# ESF1 nucleolar pre-rRNA processing protein homolog (ESF1), Chlorocebus sabaeus

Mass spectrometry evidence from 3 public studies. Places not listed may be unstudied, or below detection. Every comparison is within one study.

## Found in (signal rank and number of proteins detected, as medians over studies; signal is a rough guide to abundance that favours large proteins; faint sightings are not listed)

* Vero E6 cells (Chlorocebus sabaeus with Severe acute respiratory syndrome coronavirus 2): no. 1200 of 5200 (2 studies, 540 to 1800)
* Vero E6 cells: no. 1300 of 5100 (2 studies, 830 to 1700)
* COS-7 cells: no. 2900 of 7900 (1 study)